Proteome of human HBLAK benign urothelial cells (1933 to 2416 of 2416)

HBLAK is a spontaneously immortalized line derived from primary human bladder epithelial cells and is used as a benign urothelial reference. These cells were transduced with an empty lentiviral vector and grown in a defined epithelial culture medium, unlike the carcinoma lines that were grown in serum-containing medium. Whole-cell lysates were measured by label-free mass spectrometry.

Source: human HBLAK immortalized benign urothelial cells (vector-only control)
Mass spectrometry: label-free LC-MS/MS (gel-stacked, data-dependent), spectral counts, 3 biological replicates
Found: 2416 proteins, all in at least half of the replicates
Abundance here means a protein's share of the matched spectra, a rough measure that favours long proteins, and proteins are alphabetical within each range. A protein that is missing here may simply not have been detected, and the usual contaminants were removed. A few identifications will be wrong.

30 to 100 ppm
gene name	accession	protein
ABCA3	Q99758	Phospholipid-transporting ATPase ABCA3
ABCB10	Q9NRK6	ATP-binding cassette sub-family B member 10, mitochondrial
ABCB8	Q9NUT2	Mitochondrial potassium channel ATP-binding subunit
ABHD11	Q8NFV4	sn-1-specific diacylglycerol lipase ABHD11
ACAD10	Q6JQN1	Acyl-CoA dehydrogenase family member 10
ACP5	P13686	Tartrate-resistant acid phosphatase type 5
ADAM17	P78536	Disintegrin and metalloproteinase domain-containing protein 17
ADAM9	Q13443	Disintegrin and metalloproteinase domain-containing protein 9
ADH5	P11766	Alcohol dehydrogenase class-3
AIMP1	Q12904	Aminoacyl tRNA synthase complex-interacting multifunctional protein 1
AKR7A2	O43488	Aflatoxin B1 aldehyde reductase member 2
ALKBH5	Q6P6C2	RNA demethylase ALKBH5
ANKFY1	Q9P2R3	Rabankyrin-5
AP3B1	O00203	AP-3 complex subunit beta-1
AP3M1	Q9Y2T2	AP-3 complex subunit mu-1
APLP2	Q06481	Amyloid beta precursor like protein 2
ARHGEF1	Q92888	Rho guanine nucleotide exchange factor 1
ARID2	Q68CP9	AT-rich interactive domain-containing protein 2
ARL2	P36404	ADP-ribosylation factor-like protein 2
ARPC1A	Q92747	Actin-related protein 2/3 complex subunit 1A
ASCC2	Q9H1I8	Activating signal cointegrator 1 complex subunit 2
ATP5MK	Q96IX5	ATP synthase F(0) complex subunit k, mitochondrial
ATRN	O75882	Attractin
ATXN2L	Q8WWM7	Ataxin-2-like protein
AUH	Q13825	Methylglutaconyl-CoA hydratase, mitochondrial
B3GLCT	Q6Y288	Beta-1,3-glucosyltransferase
BAG2	O95816	BAG family molecular chaperone regulator 2
BAP1	Q92560	Ubiquitin carboxyl-terminal hydrolase BAP1
BAZ1A	Q9NRL2	Bromodomain adjacent to zinc finger domain protein 1A
BCAS2	O75934	Pre-mRNA-splicing factor SPF27
BCCIP	Q9P287	BRCA2 and CDKN1A-interacting protein
BNIP1	Q12981	Vesicle transport protein SEC20
BPTF	Q12830	Nucleosome-remodeling factor subunit BPTF
BRD4	O60885	Bromodomain-containing protein 4
BRIX1	Q8TDN6	Ribosome biogenesis protein BRX1 homolog
BTF3	P20290	Transcription factor BTF3
BTN3A3	O00478	Butyrophilin subfamily 3 member A3
BUD31	P41223	Protein BUD31 homolog
BZW1	Q7L1Q6	eIF5-mimic protein 2
CAD	P27708	Multifunctional protein CAD
CALD1	Q05682	Caldesmon
CCDC51	Q96ER9	Mitochondrial potassium channel
CD2AP	Q9Y5K6	CD2-associated protein
CD2BP2	O95400	CD2 antigen cytoplasmic tail-binding protein 2
CDH1	P12830	Cadherin-1
CDK1	P06493	Cyclin-dependent kinase 1
CDK12	Q9NYV4	Cyclin-dependent kinase 12
CDK2	P24941	Cyclin-dependent kinase 2
CDK5RAP1	Q96SZ6	Mitochondrial tRNA methylthiotransferase CDK5RAP1
CEBPZ	Q03701	CCAAT/enhancer-binding protein zeta
CES2	O00748	Cocaine esterase
CHCHD6	Q9BRQ6	MICOS complex subunit MIC25
CHPF2	Q9P2E5	Chondroitin sulfate glucuronyltransferase
CHST14	Q8NCH0	Carbohydrate sulfotransferase 14
CLCA2	Q9UQC9	Calcium-activated chloride channel regulator 2
CNDP2	Q96KP4	Cytosolic non-specific dipeptidase
COA3	Q9Y2R0	Cytochrome c oxidase assembly factor 3 homolog, mitochondrial
COG1	Q8WTW3	Conserved oligomeric Golgi complex subunit 1
COIL	P38432	Coilin
COL6A1	P12109	Collagen alpha-1(VI) chain
COPS6	Q7L5N1	COP9 signalosome complex subunit 6
COPS7A	Q9UBW8	COP9 signalosome complex subunit 7a
COPS7B	Q9H9Q2	COP9 signalosome complex subunit 7b
COPZ1	P61923	Coatomer subunit zeta-1
COQ6	Q9Y2Z9	Ubiquinone biosynthesis monooxygenase COQ6, mitochondrial
CORO1A	P31146	Coronin-1A
COX20	Q5RI15	Cytochrome c oxidase assembly protein COX20, mitochondrial
COX6C	P09669	Cytochrome c oxidase subunit 6C
CRAT	P43155	Carnitine O-acetyltransferase
CRELD1	Q96HD1	Protein disulfide isomerase CRELD1
CRIP2	P52943	Cysteine-rich protein 2
CSRP1	P21291	Cysteine and glycine-rich protein 1
CSTF2	P33240	Cleavage stimulation factor subunit 2
CUL3	Q13618	Cullin-3
CUL5	Q93034	Cullin-5
CYP20A1	Q6UW02	Cytochrome P450 20A1
CYP2S1	Q96SQ9	Cytochrome P450 2S1
CYP4F11	Q9HBI6	Cytochrome P450 4F11
DCAKD	Q8WVC6	Dephospho-CoA kinase domain-containing protein
DCTN1	Q14203	Dynactin subunit 1
DDR1	Q08345	Epithelial discoidin domain-containing receptor 1
DDX24	Q9GZR7	ATP-dependent RNA helicase DDX24
DDX47	Q9H0S4	Probable ATP-dependent RNA helicase DDX47
DDX54	Q8TDD1	ATP-dependent RNA helicase DDX54
DGAT1	O75907	Diacylglycerol O-acyltransferase 1
DHX16	O60231	Pre-mRNA-splicing factor ATP-dependent RNA helicase DHX16
DIABLO	Q9NR28	Diablo IAP-binding mitochondrial protein
DNAJA2	O60884	DnaJ homolog subfamily A member 2
DNAJB12	Q9NXW2	DnaJ homolog subfamily B member 12
DNTTIP2	Q5QJE6	Deoxynucleotidyltransferase terminal-interacting protein 2
DRG1	Q9Y295	Developmentally-regulated GTP-binding protein 1
ECE1	P42892	Endothelin-converting enzyme 1
EDEM3	Q9BZQ6	ER degradation-enhancing alpha-mannosidase-like protein 3
EIF2S2	P20042	Eukaryotic translation initiation factor 2 subunit 2
EIF3H	O15372	Eukaryotic translation initiation factor 3 subunit H
EIF3K	Q9UBQ5	Eukaryotic translation initiation factor 3 subunit K
EIF4H	Q15056	Eukaryotic translation initiation factor 4H
EIF5	P55010	Eukaryotic translation initiation factor 5
EIF5B	O60841	Eukaryotic translation initiation factor 5B
ELOB	Q15370	Elongin-B
EMC10	Q5UCC4	ER membrane protein complex subunit 10
EMC7	Q9NPA0	Endoplasmic reticulum membrane protein complex subunit 7
EMC8	O43402	ER membrane protein complex subunit 8
EPHB4	P54760	Ephrin type-B receptor 4
EPN1	Q9Y6I3	Epsin-1
ERCC2	P18074	General transcription and DNA repair factor IIH helicase subunit XPD
ERGIC1	Q969X5	Endoplasmic reticulum-Golgi intermediate compartment protein 1
ERGIC3	Q9Y282	Endoplasmic reticulum-Golgi intermediate compartment protein 3
ESRP1	Q6NXG1	Epithelial splicing regulatory protein 1
EVPL	Q92817	Envoplakin
EXD2	Q9NVH0	Exonuclease 3'-5' domain-containing protein 2
EXOSC3	Q9NQT5	Exosome complex component RRP40
FAM162A	Q96A26	Protein FAM162A
FAM210A	Q96ND0	Protein FAM210A
FAM91A1	Q658Y4	Protein FAM91A1
FARS2	O95363	Phenylalanine--tRNA ligase, mitochondrial
FASTKD2	Q9NYY8	FAST kinase domain-containing protein 2, mitochondrial
FBXL20	Q96IG2	F-box/LRR-repeat protein 20
FKBP11	Q9NYL4	Peptidyl-prolyl cis-trans isomerase FKBP11
FKBP1A	P62942	Peptidyl-prolyl cis-trans isomerase FKBP1A
FKBP4	Q02790	Peptidyl-prolyl cis-trans isomerase FKBP4
FUBP3	Q96I24	Far upstream element-binding protein 3
FUT11	Q495W5	GDP-fucose protein O-fucosyltransferase 4
GALNT7	Q86SF2	N-acetylgalactosaminyltransferase 7
GATAD2A	Q86YP4	Transcriptional repressor p66-alpha
GATAD2B	Q8WXI9	Transcriptional repressor p66-beta
GATD3	P0DPI2	Glutamine amidotransferase-like class 1 domain-containing protein 3, mitochondrial
GEMIN4	P57678	Gem-associated protein 4
GGCX	P38435	Vitamin K-dependent gamma-carboxylase
GLYR1	Q49A26	Cytokine-like nuclear factor N-PAC
GPX4	P36969	Phospholipid hydroperoxide glutathione peroxidase GPX4
GPX8	Q8TED1	Probable glutathione peroxidase 8
GRWD1	Q9BQ67	Glutamate-rich WD repeat-containing protein 1
GSS	P48637	Glutathione synthetase
GTF2H1	P32780	General transcription factor IIH subunit 1
GTF2H2C	Q6P1K8	General transcription factor IIH subunit 2-like protein
GTF2H3	Q13889	General transcription factor IIH subunit 3
GTPBP10	A4D1E9	GTP-binding protein 10
GUK1	Q16774	Guanylate kinase
H1-0	P07305	Histone H1.0
H1-3	P16402	Histone H1.3
HARS2	P49590	Histidine--tRNA ligase, mitochondrial
HCFC2	Q9Y5Z7	Host cell factor 2
HGS	O14964	Hepatocyte growth factor-regulated tyrosine kinase substrate
HLA-E	P13747	HLA class I histocompatibility antigen, alpha chain E
HMG20A	Q9NP66	High mobility group protein 20A
HNRNPLL	Q8WVV9	Heterogeneous nuclear ribonucleoprotein L-like
HSD17B7	P56937	3-keto-steroid reductase/17-beta-hydroxysteroid dehydrogenase 7
HSPA6	P17066	Heat shock 70 kDa protein 6
HSPBP1	Q9NZL4	Hsp70-binding protein 1
HSPG2	P98160	Basement membrane-specific heparan sulfate proteoglycan core protein
ICE2	Q659A1	Little elongation complex subunit 2
IDH1	O75874	Isocitrate dehydrogenase [NADP] cytoplasmic
IK	Q13123	Protein Red
INCENP	Q9NQS7	Inner centromere protein
INPP5K	Q9BT40	Inositol polyphosphate 5-phosphatase K
IPO9	Q96P70	Importin-9
IRF2BP2	Q7Z5L9	Interferon regulatory factor 2-binding protein 2
IST1	P53990	IST1 homolog
ISY1	Q9ULR0	Pre-mRNA-splicing factor ISY1 homolog
ITPA	Q9BY32	Inosine triphosphate pyrophosphatase
ITPR2	Q14571	Inositol 1,4,5-trisphosphate-gated calcium channel ITPR2
IWS1	Q96ST2	Protein IWS1 homolog
JAK1	P23458	Tyrosine-protein kinase JAK1
KIAA0319L	Q8IZA0	Dyslexia-associated protein KIAA0319-like protein
KIF13B	Q9NQT8	Kinesin-like protein KIF13B
KRT19	P08727	Keratin, type I cytoskeletal 19
L3MBTL3	Q96JM7	Lethal(3)malignant brain tumor-like protein 3
LACTB2	Q53H82	Endoribonuclease LACTB2
LAMTOR2	Q9Y2Q5	Ragulator complex protein LAMTOR2
LARP4B	Q92615	La-related protein 4B
LARP7	Q4G0J3	La-related protein 7
LASP1	Q14847	LIM and SH3 domain protein 1
LBR	Q14739	Delta(14)-sterol reductase LBR
LEMD2	Q8NC56	LEM domain-containing protein 2
LEMD3	Q9Y2U8	Inner nuclear membrane protein Man1
LGMN	Q99538	Legumain
LLGL1	Q15334	Lethal(2) giant larvae protein homolog 1
LMAN2L	Q9H0V9	VIP36-like protein
LONP2	Q86WA8	Lon protease homolog 2, peroxisomal
LRP10	Q7Z4F1	Low-density lipoprotein receptor-related protein 10
LRWD1	Q9UFC0	Leucine-rich repeat and WD repeat-containing protein 1
LSG1	Q9H089	Large subunit GTPase 1 homolog
LSM8	O95777	U6 snRNA-associated Sm-like protein LSm8
LSR	Q86X29	Lipolysis-stimulated lipoprotein receptor
LUC7L3	O95232	Luc7-like protein 3
LUZP1	Q86V48	Leucine zipper protein 1
LYAR	Q9NX58	Cell growth-regulating nucleolar protein
LYRM7	Q5U5X0	Complex III assembly factor LYRM7
MAD1L1	Q9Y6D9	Mitotic spindle assembly checkpoint protein MAD1
MAGOH	P61326	Protein mago nashi homolog
MAIP1	Q8WWC4	m-AAA protease-interacting protein 1, mitochondrial
MAN2B2	Q9Y2E5	Epididymis-specific alpha-mannosidase
MAP4	P27816	Microtubule-associated protein 4
MAP4K4	O95819	Mitogen-activated protein kinase kinase kinase kinase 4
MBD2	Q9UBB5	Methyl-CpG-binding domain protein 2
MCL1	Q07820	Induced myeloid leukemia cell differentiation protein Mcl-1
MDN1	Q9NU22	Midasin
MED16	Q9Y2X0	Mediator of RNA polymerase II transcription subunit 16
MEPCE	Q7L2J0	7SK snRNA methylphosphate capping enzyme
MGAT4B	Q9UQ53	Alpha-1,3-mannosyl-glycoprotein 4-beta-N-acetylglucosaminyltransferase B
MICU2	Q8IYU8	Calcium uptake protein 2, mitochondrial
MLYCD	O95822	Malonyl-CoA decarboxylase, mitochondrial
MOSPD2	Q8NHP6	Motile sperm domain-containing protein 2
MPHOSPH10	O00566	U3 small nucleolar ribonucleoprotein protein MPP10
MPZL2	O60487	Myelin protein zero-like protein 2
MRPL10	Q7Z7H8	Large ribosomal subunit protein uL10m
MRPL14	Q6P1L8	Large ribosomal subunit protein uL14m
MRPL48	Q96GC5	Large ribosomal subunit protein mL48
MRPL49	Q13405	Large ribosomal subunit protein mL49
MRPS10	P82664	Small ribosomal subunit protein uS10m
MRPS11	P82912	Small ribosomal subunit protein uS11m
MRPS16	Q9Y3D3	Small ribosomal subunit protein bS16m
MRPS28	Q9Y2Q9	Small ribosomal subunit protein bS1m
MSH6	P52701	DNA mismatch repair protein Msh6
MSLN	Q13421	Mesothelin
MTA3	Q9BTC8	Metastasis-associated protein MTA3
MTG2	Q9H4K7	Mitochondrial ribosome-associated GTPase 2
MTOR	P42345	Serine/threonine-protein kinase mTOR
MX2	P20592	Interferon-induced GTP-binding protein Mx2
MYADM	Q96S97	Myeloid-associated differentiation marker
MYG1	Q9HB07	MYG1 exonuclease
NANS	Q9NR45	N-acetylneuraminate-9-phosphate synthase
NCBP3	Q53F19	Nuclear cap-binding protein subunit 3
NCKAP1	Q9Y2A7	Nck-associated protein 1
NDUFAF7	Q7L592	Protein arginine methyltransferase NDUFAF7, mitochondrial
NDUFS5	O43920	NADH dehydrogenase [ubiquinone] iron-sulfur protein 5
NENF	Q9UMX5	Neudesin
NFYC	Q13952	Nuclear transcription factor Y subunit gamma
NGFR	P08138	Tumor necrosis factor receptor superfamily member 16
NIFK	Q9BYG3	MKI67 FHA domain-interacting nucleolar phosphoprotein
NLRX1	Q86UT6	NLR family member X1
NME3	Q13232	Nucleoside diphosphate kinase 3
NMT1	P30419	Glycylpeptide N-tetradecanoyltransferase 1
NOP16	Q9Y3C1	Nucleolar protein 16
NOSIP	Q9Y314	Nitric oxide synthase-interacting protein
NOTCH2	Q04721	Neurogenic locus notch homolog protein 2
NQO1	P15559	NAD(P)H dehydrogenase [quinone] 1
NRP1	O14786	Neuropilin-1
NSA2	O95478	Ribosome biogenesis protein NSA2 homolog
NSFL1C	Q9UNZ2	NSFL1 cofactor p47
NT5DC3	Q86UY8	5'-nucleotidase domain-containing protein 3
NUBPL	Q8TB37	Iron-sulfur cluster transfer protein NUBPL
NUDC	Q9Y266	Nuclear migration protein nudC
NVL	O15381	Nuclear valosin-containing protein-like
OGDHL	Q9ULD0	2-oxoglutarate dehydrogenase-like, mitochondrial
OLA1	Q9NTK5	Obg-like ATPase 1
OSBPL5	Q9H0X9	Oxysterol-binding protein-related protein 5
OSBPL9	Q96SU4	Oxysterol-binding protein-related protein 9
OXSR1	O95747	Serine/threonine-protein kinase OSR1
P3H3	Q8IVL6	Prolyl 3-hydroxylase 3
PAFAH1B1	P43034	Platelet-activating factor acetylhydrolase IB subunit beta
PALS1	Q8N3R9	Protein PALS1
PANX1	Q96RD7	Pannexin-1
PARN	O95453	Poly(A)-specific ribonuclease PARN
PARS2	Q7L3T8	Probable proline--tRNA ligase, mitochondrial
PARVA	Q9NVD7	Alpha-parvin
PAXIP1	Q6ZW49	PAX-interacting protein 1
PCMT1	P22061	Protein-L-isoaspartate(D-aspartate) O-methyltransferase
PEBP1	P30086	Phosphatidylethanolamine-binding protein 1
PEDS1	A5PLL7	Plasmanylethanolamine desaturase 1
PFKP	Q01813	ATP-dependent 6-phosphofructokinase, platelet type
PGLS	O95336	6-phosphogluconolactonase
PHF2	O75151	Lysine-specific demethylase PHF2
PHF6	Q8IWS0	PHD finger protein 6
PIEZO1	Q92508	Piezo-type mechanosensitive ion channel component 1
PIGO	Q8TEQ8	GPI ethanolamine phosphate transferase 3, catalytic subunit
PIGU	Q9H490	GPI-anchor transamidase component PIGU
PLAA	Q9Y263	Phospholipase A-2-activating protein
PLAU	P00749	Urokinase-type plasminogen activator
PLCD3	Q8N3E9	1-phosphatidylinositol 4,5-bisphosphate phosphodiesterase delta-3
PLEK2	Q9NYT0	Pleckstrin-2
PLSCR1	O15162	Phospholipid scramblase 1
PLSCR3	Q9NRY6	Phospholipid scramblase 3
PLXNB1	O43157	Plexin-B1
POGLUT2	Q6UW63	Protein O-glucosyltransferase 2
POLG2	Q9UHN1	DNA polymerase subunit gamma-2
POLR1B	Q9H9Y6	DNA-directed RNA polymerase I subunit RPA2
POLR2G	P62487	DNA-directed RNA polymerase II subunit RPB7
POLR2J3	Q9H1A7	DNA-directed RNA polymerase II subunit RPB11-b2
PPA1	Q15181	Inorganic pyrophosphatase
PPP3CA	Q08209	Protein phosphatase 3 catalytic subunit alpha
PPP4R1	Q8TF05	Serine/threonine-protein phosphatase 4 regulatory subunit 1
PPWD1	Q96BP3	Peptidylprolyl isomerase domain and WD repeat-containing protein 1
PSMD14	O00487	26S proteasome non-ATPase regulatory subunit 14
PTBP3	O95758	Polypyrimidine tract-binding protein 3
PXMP4	Q9Y6I8	Peroxisomal membrane protein 4
PYCARD	Q9ULZ3	Apoptosis-associated speck-like protein containing a CARD
PYGB	P11216	Glycogen phosphorylase, brain form
QRSL1	Q9H0R6	Glutamyl-tRNA(Gln) amidotransferase subunit A, mitochondrial
RAB11FIP5	Q9BXF6	Rab11 family-interacting protein 5
RAB27A	P51159	Ras-related protein Rab-27A
RAB34	Q9BZG1	Ras-related protein Rab-34
RAB35	Q15286	Ras-related protein Rab-35
RAB43	Q86YS6	Ras-related protein Rab-43
RAB4A	P20338	Ras-related protein Rab-4A
RABAC1	Q9UI14	Prenylated Rab acceptor protein 1
RAC1	P63000	Ras-related C3 botulinum toxin substrate 1
RANBP9	Q96S59	Ran-binding protein 9
RBBP6	Q7Z6E9	E3 ubiquitin-protein ligase RBBP6
RBBP7	Q16576	Histone-binding protein RBBP7
RBL1	P28749	Retinoblastoma-like protein 1
RBM26	Q5T8P6	RNA-binding protein 26
RBM27	Q9P2N5	RNA-binding protein 27
RBM8A	Q9Y5S9	RNA-binding protein 8A
RBMS2	Q15434	RNA-binding motif, single-stranded-interacting protein 2
RBMXL1	Q96E39	RNA binding motif protein, X-linked-like-1
RER1	O15258	Protein RER1
RETREG2	Q8NC44	Reticulophagy regulator 2
RFC2	P35250	Replication factor C subunit 2
RFX1	P22670	MHC class II regulatory factor RFX1
RHOT1	Q8IXI2	Mitochondrial Rho GTPase 1
RIN1	Q13671	Ras and Rab interactor 1
RING1	Q06587	E3 ubiquitin-protein ligase RING1
RINT1	Q6NUQ1	RAD50-interacting protein 1
RPF2	Q9H7B2	Ribosome production factor 2 homolog
RPL10	P27635	Large ribosomal subunit protein uL16
RPL10A	P62906	Large ribosomal subunit protein uL1
RPL13	P26373	Large ribosomal subunit protein eL13
RPL13A	P40429	Large ribosomal subunit protein uL13
RPL14	P50914	Large ribosomal subunit protein eL14
RPL17	P18621	Large ribosomal subunit protein uL22
RPL22	P35268	Large ribosomal subunit protein eL22
RPL24	P83731	Large ribosomal subunit protein eL24
RPL27	P61353	Large ribosomal subunit protein eL27
RPL28	P46779	Large ribosomal subunit protein eL28
RPL35A	P18077	Large ribosomal subunit protein eL33
RPL37A	P61513	Large ribosomal subunit protein eL43
RPL38	P63173	Large ribosomal subunit protein eL38
RPL7A	P62424	Large ribosomal subunit protein eL8
RPL8	P62917	Large ribosomal subunit protein uL2
RPLP2	P05387	Large ribosomal subunit protein P2
RPS16	P62249	Small ribosomal subunit protein uS9
RPS23	P62266	Small ribosomal subunit protein uS12
RPS28	P62857	Small ribosomal subunit protein eS28
RPS6	P62753	Small ribosomal subunit protein eS6
RPTOR	Q8N122	Regulatory-associated protein of mTOR
RRAGC	Q9HB90	Ras-related GTP-binding protein C
RRP15	Q9Y3B9	RRP15-like protein
RSL24D1	Q9UHA3	Probable ribosome biogenesis protein RLP24
RSU1	Q15404	Ras suppressor protein 1
RUSF1	Q96GQ5	RUS family member 1
RXRA	P19793	Retinoic acid receptor RXR-alpha
S100A11	P31949	Protein S100-A11
S100A6	P06703	Protein S100-A6
SAFB2	Q14151	Scaffold attachment factor B2
SAR1A	Q9NR31	Small COPII coat GTPase SAR1A
SARNP	P82979	SAP domain-containing ribonucleoprotein
SCD	O00767	Stearoyl-CoA desaturase
SEC11C	Q9BY50	Signal peptidase complex catalytic subunit SEC11C
SEC61B	P60468	Protein transport protein Sec61 subunit beta
SEC62	Q99442	Translocation protein SEC62
SEMA4B	Q9NPR2	Semaphorin-4B
SEPHS1	P49903	Selenide, water dikinase 1
SERPINB6	P35237	Serpin B6
SF3B4	Q15427	Splicing factor 3B subunit 4
SHC1	P29353	SHC-transforming protein 1
SIRT3	Q9NTG7	NAD-dependent protein deacetylase sirtuin-3, mitochondrial
SLC20A2	Q08357	Sodium-dependent phosphate transporter 2
SLC25A4	P12235	ADP/ATP translocase 1
SLC26A2	P50443	Sulfate transporter
SLC27A1	Q6PCB7	Long-chain fatty acid transport protein 1
SLC29A1	Q99808	Equilibrative nucleoside transporter 1
SLC30A7	Q8NEW0	Zinc transporter 7
SLC35E1	Q96K37	Solute carrier family 35 member E1
SLC38A1	Q9H2H9	Sodium-coupled neutral amino acid symporter 1
SLC38A2	Q96QD8	Sodium-coupled neutral amino acid symporter 2
SLC39A10	Q9ULF5	Zinc transporter ZIP10
SLC39A14	Q15043	Metal cation symporter ZIP14
SLC7A1	P30825	High affinity cationic amino acid transporter 1
SLC9A1	P19634	Sodium/hydrogen exchanger 1
SLMAP	Q14BN4	Sarcolemmal membrane-associated protein
SMC2	O95347	Structural maintenance of chromosomes protein 2
SNRPE	P62304	Small nuclear ribonucleoprotein E
SNX4	O95219	Sorting nexin-4
SNX9	Q9Y5X1	Sorting nexin-9
SOAT1	P35610	Sterol O-acyltransferase 1
SP100	P23497	Nuclear autoantigen Sp-100
SPRYD4	Q8WW59	SPRY domain-containing protein 4
SRP14	P37108	Signal recognition particle 14 kDa protein
SRSF4	Q08170	Serine/arginine-rich splicing factor 4
SRSF5	Q13243	Serine/arginine-rich splicing factor 5
ST7	Q9NRC1	Suppressor of tumorigenicity 7 protein
STMN1	P16949	Stathmin
STX4	Q12846	Syntaxin-4
SUGT1	Q9Y2Z0	Protein SGT1 homolog
SUMF1	Q8NBK3	Formylglycine-generating enzyme
SUOX	P51687	Sulfite oxidase, mitochondrial
SUPT7L	O94864	STAGA complex 65 subunit gamma
SYNE3	Q6ZMZ3	Nesprin-3
SYNJ2BP	P57105	Synaptojanin-2-binding protein
SYVN1	Q86TM6	E3 ubiquitin-protein ligase synoviolin
TAF6	P49848	Transcription initiation factor TFIID subunit 6
TALDO1	P37837	Transaldolase
TAMM41	Q96BW9	Phosphatidate cytidylyltransferase, mitochondrial
TARS1	P26639	Threonine--tRNA ligase 1, cytoplasmic
TBRG4	Q969Z0	FAST kinase domain-containing protein 4
TCTN3	Q6NUS6	Tectonic-3
TEFM	Q96QE5	Transcription elongation factor, mitochondrial
TENT4B	Q8NDF8	Terminal nucleotidyltransferase 4B
TERF2IP	Q9NYB0	Telomeric repeat-binding factor 2-interacting protein 1
TEX2	Q8IWB9	Testis-expressed protein 2
TEX264	Q9Y6I9	Testis-expressed protein 264
TFB1M	Q8WVM0	Dimethyladenosine transferase 1, mitochondrial
TFIP11	Q9UBB9	Tuftelin-interacting protein 11
TGFB1I1	O43294	Transforming growth factor beta-1-induced transcript 1 protein
THRB	P10828	Thyroid hormone receptor beta
THYN1	Q9P016	Thymocyte nuclear protein 1
TIMM22	Q9Y584	Mitochondrial import inner membrane translocase subunit Tim22
TIMP1	P01033	Metalloproteinase inhibitor 1
TLR2	O60603	Toll-like receptor 2
TLR3	O15455	Toll-like receptor 3
TMBIM6	P55061	Bax inhibitor 1
TMEM106B	Q9NUM4	Transmembrane protein 106B
TMEM131	Q92545	Transmembrane protein 131
TMEM147	Q9BVK8	BOS complex subunit TMEM147
TMEM167A	Q8TBQ9	Protein kish-A
TMEM256	Q8N2U0	Transmembrane protein 256
TMEM40	Q8WWA1	Transmembrane protein 40
TNFRSF10B	O14763	Tumor necrosis factor receptor superfamily member 10B
TNFRSF6B	O95407	Tumor necrosis factor receptor superfamily member 6B
TNS4	Q8IZW8	Tensin-4
TOM1	O60784	Target of Myb1 membrane trafficking protein
TOMM20	Q15388	Mitochondrial import receptor subunit TOM20 homolog
TOMM34	Q15785	Mitochondrial import receptor subunit TOM34
TOP1	P11387	DNA topoisomerase 1
TOR1B	O14657	Torsin-1B
TOR3A	Q9H497	Torsin-3A
TRABD	Q9H4I3	TraB domain-containing protein
TRIM33	Q9UPN9	E3 ubiquitin-protein ligase TRIM33
TRMT1	Q9NXH9	tRNA (guanine(26)-N(2))-dimethyltransferase
TRNT1	Q96Q11	CCA tRNA nucleotidyltransferase 1, mitochondrial
TSPAN3	O60637	Tetraspanin-3
TSPO	P30536	Translocator protein
TTC17	Q96AE7	Tetratricopeptide repeat protein 17
TTN	Q8WZ42	Titin
TTYH3	Q9C0H2	Protein tweety homolog 3
TUBB6	Q9BUF5	Tubulin beta-6 chain
TWF1	Q12792	Twinfilin-1
TWSG1	Q9GZX9	Twisted gastrulation protein homolog 1
TXNDC12	O95881	Thioredoxin domain-containing protein 12
TXNL1	O43396	Thioredoxin-like protein 1
TXNRD2	Q9NNW7	Thioredoxin reductase 2, mitochondrial
UBA2	Q9UBT2	SUMO-activating enzyme subunit 2
UBE2J1	Q9Y385	Ubiquitin-conjugating enzyme E2 J1
UBE2K	P61086	Ubiquitin-conjugating enzyme E2 K
UBE2L3	P68036	Ubiquitin-conjugating enzyme E2 L3
UBXN4	Q92575	UBX domain-containing protein 4
UBXN7	O94888	UBX domain-containing protein 7
UGP2	Q16851	UTP--glucose-1-phosphate uridylyltransferase
UHRF1	Q96T88	E3 ubiquitin-protein ligase UHRF1
UNC45A	Q9H3U1	Protein unc-45 homolog A
UNC93B1	Q9H1C4	Protein unc-93 homolog B1
UQCC2	Q9BRT2	Ubiquinol-cytochrome c reductase complex assembly factor 2
URB2	Q14146	Unhealthy ribosome biogenesis protein 2 homolog
USO1	O60763	General vesicular transport factor p115
USP14	P54578	Ubiquitin carboxyl-terminal hydrolase 14
USP5	P45974	Ubiquitin carboxyl-terminal hydrolase 5
UTP18	Q9Y5J1	U3 small nucleolar RNA-associated protein 18 homolog
VAC14	Q08AM6	Protein VAC14 homolog
VAMP7	P51809	Vesicle-associated membrane protein 7
VKORC1L1	Q8N0U8	Vitamin K epoxide reductase complex subunit 1-like protein 1
VPS18	Q9P253	Vacuolar protein sorting-associated protein 18 homolog
VPS26A	O75436	Vacuolar protein sorting-associated protein 26A
VPS26C	O14972	Vacuolar protein sorting-associated protein 26C
VPS29	Q9UBQ0	Vacuolar protein sorting-associated protein 29
VTI1A	Q96AJ9	Vesicle transport through interaction with t-SNAREs homolog 1A
VTI1B	Q9UEU0	Vesicle transport through interaction with t-SNAREs homolog 1B
WARS2	Q9UGM6	Tryptophan--tRNA ligase, mitochondrial
WDHD1	O75717	WD repeat and HMG-box DNA-binding protein 1
WDR82	Q6UXN9	WD repeat-containing protein 82
WFS1	O76024	Wolframin
WRAP53	Q9BUR4	Telomerase Cajal body protein 1
WTAP	Q15007	Pre-mRNA-splicing regulator WTAP
XPO5	Q9HAV4	Exportin-5
XXYLT1	Q8NBI6	Xyloside xylosyltransferase 1
YBX1	P67809	Y-box-binding protein 1
YWHAE	P62258	14-3-3 protein epsilon
ZBTB7A	O95365	Zinc finger and BTB domain-containing protein 7A
ZC3H14	Q6PJT7	Zinc finger CCCH domain-containing protein 14
ZC3H15	Q8WU90	Zinc finger CCCH domain-containing protein 15
ZCCHC8	Q6NZY4	Zinc finger CCHC domain-containing protein 8
ZFPL1	O95159	Zinc finger protein-like 1
ZNF451	Q9Y4E5	E3 SUMO-protein ligase ZNF451